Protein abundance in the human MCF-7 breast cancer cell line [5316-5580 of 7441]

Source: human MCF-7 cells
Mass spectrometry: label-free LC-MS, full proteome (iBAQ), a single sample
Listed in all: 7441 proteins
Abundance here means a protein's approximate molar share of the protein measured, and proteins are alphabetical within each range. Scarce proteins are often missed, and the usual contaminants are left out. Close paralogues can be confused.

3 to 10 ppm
gene,description
AATF,Protein AATF
ACP6,Lysophosphatidic acid phosphatase type 6
ACTR3B,Actin-related protein 3B
ACYP2,Acylphosphatase-2
ADAT3,Probable inactive tRNA-specific adenosine deaminase-like protein 3
AFAP1,Actin filament-associated protein 1
AGPAT5,1-acyl-sn-glycerol-3-phosphate acyltransferase epsilon
ALKBH3,Alpha-ketoglutarate-dependent dioxygenase alkB homolog 3
ANGEL1,Protein angel homolog 1
ANKIB1,Ankyrin repeat and IBR domain-containing protein 1
ANKRD50,Ankyrin repeat domain-containing protein 50
AP3B2,AP-3 complex subunit beta-2
ARHGAP4,Rho GTPase-activating protein 4
ARID3A,AT-rich interactive domain-containing protein 3A
ARL15,ADP-ribosylation factor-like protein 15
ARL5B,ADP-ribosylation factor-like protein 5B
ARSA,Arylsulfatase A
ASRGL1,Isoaspartyl peptidase/L-asparaginase
ATG2B,Autophagy-related protein 2 homolog B
ATL1,Atlastin-1
ATM,Serine-protein kinase ATM
ATP1A3,Sodium/potassium-transporting ATPase subunit alpha-3
BBX,HMG box transcription factor BBX
BLTP2,Bridge-like lipid transfer protein family member 2
BORCS5,BLOC-1-related complex subunit 5
BRCA2,Breast cancer type 2 susceptibility protein
BTK,Tyrosine-protein kinase BTK
C11orf68,UPF0696 protein C11orf68
C9JYP6,
CALCOCO2,Calcium-binding and coiled-coil domain-containing protein 2
CAMK2D,Calcium/calmodulin-dependent protein kinase type II subunit delta
CAMSAP1,Calmodulin-regulated spectrin-associated protein 1
CAPN2,Calpain-2 catalytic subunit
CARS2,"Probable cysteine--tRNA ligase, mitochondrial"
CASP8,Caspase-8
CASZ1,Zinc finger protein castor homolog 1
CBX2,Chromobox protein homolog 2
CC2D1B,Coiled-coil and C2 domain-containing protein 1B
CCDC174,Coiled-coil domain-containing protein 174
CCNL1,Cyclin-L1
CCP110,Centriolar coiled-coil protein of 110 kDa
CEP131,Centrosomal protein of 131 kDa
CHD2,Chromodomain-helicase-DNA-binding protein 2
CHD6,Chromodomain-helicase-DNA-binding protein 6
CIZ1,Cip1-interacting zinc finger protein
CLCN7,H(+)/Cl(-) exchange transporter 7
CLDND1,Claudin domain-containing protein 1
COA1,Cytochrome c oxidase assembly factor 1 homolog
COMMD3,COMM domain-containing protein 3
COQ5,"2-methoxy-6-polyprenyl-1,4-benzoquinol methylase, mitochondrial"
CPNE7,Copine-7
CPS1,"Carbamoyl-phosphate synthase [ammonia], mitochondrial"
CTBS,Di-N-acetylchitobiase
CTH,Cystathionine gamma-lyase
CYTH1,Cytohesin-1
DEAF1,Deformed epidermal autoregulatory factor 1 homolog
DENND4A,C-myc promoter-binding protein
DENND4C,DENN domain-containing protein 4C
DENND6A,Protein DENND6A
DEPTOR,DEP domain-containing mTOR-interacting protein
DGCR8,Microprocessor complex subunit DGCR8
DGKH,Diacylglycerol kinase eta
DIS3L,DIS3-like exonuclease 1
DOCK6,Dedicator of cytokinesis protein 6
DOCK8,Dedicator of cytokinesis protein 8
DOP1B,Protein DOP1B
EAF1,ELL-associated factor 1
ECSIT,"Evolutionarily conserved signaling intermediate in Toll pathway, mitochondrial"
EFS,Embryonal Fyn-associated substrate
EMB,Embigin
ENTR1,Endosome-associated-trafficking regulator 1
EPS8,Epidermal growth factor receptor kinase substrate 8
ERBIN,Erbin
FABP6,Gastrotropin
FADS1,Acyl-CoA (8-3)-desaturase
FAM8A1,Protein FAM8A1
FBRS,Probable fibrosin-1
FNDC3A,Fibronectin type-III domain-containing protein 3A
FOXP1,Forkhead box protein P1
FUCA2,Plasma alpha-L-fucosidase
FYCO1,FYVE and coiled-coil domain-containing protein 1
GADD45GIP1,Large ribosomal subunit protein mL64
GAS2L1,GAS2-like protein 1
GATC,"Glutamyl-tRNA(Gln) amidotransferase subunit C, mitochondrial"
GLA,Alpha-galactosidase A
GORASP1,Golgi reassembly-stacking protein 1
GRB7,Growth factor receptor-bound protein 7
GTPBP2,GTP-binding protein 2
GUF1,"Translation factor GUF1, mitochondrial"
H7C417,CRAL-TRIO domain-containing protein
HAUS2,HAUS augmin-like complex subunit 2
HAUS4,HAUS augmin-like complex subunit 4
HAUS6,HAUS augmin-like complex subunit 6
HERC1,Probable E3 ubiquitin-protein ligase HERC1
HEXIM2,Protein HEXIM2
HMGXB4,HMG domain-containing protein 4
HOMER3,Homer protein homolog 3
HOOK3,Protein Hook homolog 3
HOXC4,Homeobox protein Hox-C4
IFIT5,Interferon-induced protein with tetratricopeptide repeats 5
IFT81,Intraflagellar transport protein 81 homolog
IFT88,Intraflagellar transport protein 88 homolog
IL6ST,Interleukin-6 receptor subunit beta
IMP4,U3 small nucleolar ribonucleoprotein protein IMP4
INO80B,INO80 complex subunit B
INPP4A,Inositol polyphosphate-4-phosphatase type I A
ISG20,Interferon-stimulated gene 20 kDa protein
ITGB1BP1,Integrin beta-1-binding protein 1
ITM2C,Integral membrane protein 2C
ITPR3,"Inositol 1,4,5-trisphosphate-gated calcium channel ITPR3"
JMY,Junction-mediating and -regulatory protein
JPH1,Junctophilin-1
KANSL1,KAT8 regulatory NSL complex subunit 1
KDM5A,Lysine-specific demethylase 5A
KDM5C,Lysine-specific demethylase 5C
KIAA1671,Uncharacterized protein KIAA1671
KIF13B,Kinesin-like protein KIF13B
KIFAP3,Kinesin-associated protein 3
KIFBP,KIF-binding protein
KLHL36,Kelch-like protein 36
KMT2D,Histone-lysine N-methyltransferase 2D
LAGE3,EKC/KEOPS complex subunit LAGE3
LAMC1,Laminin subunit gamma-1
LDAH,Lipid droplet-associated hydrolase
LDLR,Low-density lipoprotein receptor
LUZP1,Leucine zipper protein 1
MAP2,Microtubule-associated protein 2
MAP3K4,Mitogen-activated protein kinase kinase kinase 4
MAP7D1,MAP7 domain-containing protein 1
MAP7D3,MAP7 domain-containing protein 3
MAPKAP1,Target of rapamycin complex 2 subunit MAPKAP1
MAU2,MAU2 chromatid cohesion factor homolog
MBIP,MAP3K12-binding inhibitory protein 1
METTL25,Probable methyltransferase-like protein 25
METTL9,Protein-L-histidine N-pros-methyltransferase
MFHAS1,Malignant fibrous histiocytoma-amplified sequence 1
MFN2,Mitofusin-2
MICALL2,MICAL-like protein 2
MINK1,Misshapen-like kinase 1
MLX,Max-like protein X
MMP15,Matrix metalloproteinase-15
MON1A,Vacuolar fusion protein MON1 homolog A
MTMR3,"Phosphatidylinositol-3,5-bisphosphate 3-phosphatase MTMR3"
MTX2,Metaxin-2
NCKIPSD,NCK-interacting protein with SH3 domain
NCOA2,Nuclear receptor coactivator 2
NCS1,Neuronal calcium sensor 1
NDRG2,Protein NDRG2
NDUFB6,NADH dehydrogenase [ubiquinone] 1 beta subcomplex subunit 6
NEK1,Serine/threonine-protein kinase Nek1
NEO1,Neogenin
NIT1,Deaminated glutathione amidase
NLRX1,NLR family member X1
NOC4L,Nucleolar complex protein 4 homolog
NOL10,Nucleolar protein 10
NOL8,Nucleolar protein 8
NR2C1,Nuclear receptor subfamily 2 group C member 1
NRGN,Neurogranin
NSD2,Histone-lysine N-methyltransferase NSD2
NSRP1,Nuclear speckle splicing regulatory protein 1
NUDT18,8-oxo-dGDP phosphatase NUDT18
OXNAD1,Oxidoreductase NAD-binding domain-containing protein 1
PAFAH2,"Platelet-activating factor acetylhydrolase 2, cytoplasmic"
PDCD7,Programmed cell death protein 7
PEX1,Peroxisomal ATPase PEX1
PHF12,PHD finger protein 12
PHKA1,"Phosphorylase b kinase regulatory subunit alpha, skeletal muscle isoform"
PHKA2,"Phosphorylase b kinase regulatory subunit alpha, liver isoform"
PHLDB3,Pleckstrin homology-like domain family B member 3
PHOX2A/PHOX2B,Paired mesoderm homeobox protein 2A
PHYH,"Phytanoyl-CoA dioxygenase, peroxisomal"
PIK3CB,"Phosphatidylinositol 4,5-bisphosphate 3-kinase catalytic subunit beta isoform"
PIK3R1,Phosphatidylinositol 3-kinase regulatory subunit alpha
PKMYT1,Membrane-associated tyrosine- and threonine-specific cdc2-inhibitory kinase
PM20D2,Xaa-Arg dipeptidase
PNPLA6,Patatin-like phospholipase domain-containing protein 6
PPM1L,Protein phosphatase 1L
PPP2R3A,Serine/threonine-protein phosphatase 2A regulatory subunit B'' subunit alpha
PPP3CC,Serine/threonine-protein phosphatase 2B catalytic subunit gamma isoform
PPP4R3B,Serine/threonine-protein phosphatase 4 regulatory subunit 3B
PRNP,Major prion protein
PROM2,Prominin-2
PSRC1,Proline/serine-rich coiled-coil protein 1
QSOX1,Sulfhydryl oxidase 1
R3HDM1,R3H domain-containing protein 1
RAB31,Ras-related protein Rab-31
RAB6B,Ras-related protein Rab-6B
RAD17,Cell cycle checkpoint protein RAD17
RASA4/RASA4B,Ras GTPase-activating protein 4
RB1CC1,RB1-inducible coiled-coil protein 1
RBM15B,Putative RNA-binding protein 15B
RBM19,Probable RNA-binding protein 19
RECQL4,ATP-dependent DNA helicase Q4
RFLNB,Refilin-B
RHOF,Rho-related GTP-binding protein RhoF
RIPOR1,Rho family-interacting cell polarization regulator 1
RNF138,E3 ubiquitin-protein ligase RNF138
RPAP1,RNA polymerase II-associated protein 1
RSAD1,"Radical S-adenosyl methionine domain-containing protein 1, mitochondrial"
RWDD4,RWD domain-containing protein 4
SCG2,Secretogranin-2
SEC11C,Signal peptidase complex catalytic subunit SEC11C
SETX,Probable helicase senataxin
SH3BP1,SH3 domain-binding protein 1
SKA1,SKA complex subunit 1
SLC15A4,Solute carrier family 15 member 4
SLC25A20,Mitochondrial carnitine/acylcarnitine carrier protein
SLC25A30,Kidney mitochondrial carrier protein 1
SLC33A1,Acetyl-coenzyme A transporter 1
SMAD1,Mothers against decapentaplegic homolog 1
SMC5,Structural maintenance of chromosomes protein 5
SMG5,Nonsense-mediated mRNA decay factor SMG5
SNIP1,Smad nuclear-interacting protein 1
SNTB1,Beta-1-syntrophin
SON,Protein SON
SPG11,Spatacsin
SPG7,Mitochondrial inner membrane m-AAA protease component paraplegin
ST7,Suppressor of tumorigenicity 7 protein
STX8,Syntaxin-8
SUPT20H,Transcription factor SPT20 homolog
SYF2,Pre-mRNA-splicing factor SYF2
SYNPO2,Synaptopodin-2
TACC3,Transforming acidic coiled-coil-containing protein 3
TAF9B,Transcription initiation factor TFIID subunit 9B
TAP2,Antigen peptide transporter 2
TASOR,Protein TASOR
TBC1D22B,TBC1 domain family member 22B
TCEA2,Transcription elongation factor A protein 2
TCTN3,Tectonic-3
TEDC1,Tubulin epsilon and delta complex protein 1
TEDC2,Tubulin epsilon and delta complex protein 2
TEFM,"Transcription elongation factor, mitochondrial"
TH,Tyrosine 3-monooxygenase
TIAM1,Rho guanine nucleotide exchange factor TIAM1
TIFA,TRAF-interacting protein with FHA domain-containing protein A
TMEM177,Transmembrane protein 177
TMEM41A,Transmembrane protein 41A
TNK1,Non-receptor tyrosine-protein kinase TNK1
TOM1L2,TOM1-like protein 2
TOR1A,Torsin-1A
TRAPPC2B/TRAPPC2,Trafficking protein particle complex subunit 2B
TRIM2,Tripartite motif-containing protein 2
TRIP12,E3 ubiquitin-protein ligase TRIP12
TTC38,Tetratricopeptide repeat protein 38
TTC8,Tetratricopeptide repeat protein 8
UBE2F,NEDD8-conjugating enzyme UBE2F
USP28,Ubiquitin carboxyl-terminal hydrolase 28
UTP15,U3 small nucleolar RNA-associated protein 15 homolog
UTP18,U3 small nucleolar RNA-associated protein 18 homolog
UTP4,U3 small nucleolar RNA-associated protein 4 homolog
VANGL2,Vang-like protein 2
VRK2,Serine/threonine-protein kinase VRK2
WDR83,WD repeat domain-containing protein 83
XRCC3,DNA repair protein XRCC3
XXYLT1,Xyloside xylosyltransferase 1
ZCCHC7,Zinc finger CCHC domain-containing protein 7
ZDHHC5,Palmitoyltransferase ZDHHC5
ZFC3H1,Zinc finger C3H1 domain-containing protein
ZFYVE1,Zinc finger FYVE domain-containing protein 1
ZNF318,Zinc finger protein 318
ZNF451,E3 SUMO-protein ligase ZNF451
ZNF629,Zinc finger protein 629
ZNF732,Zinc finger protein 732
ZNHIT6,Box C/D snoRNA protein 1
ZYG11B,Protein zyg-11 homolog B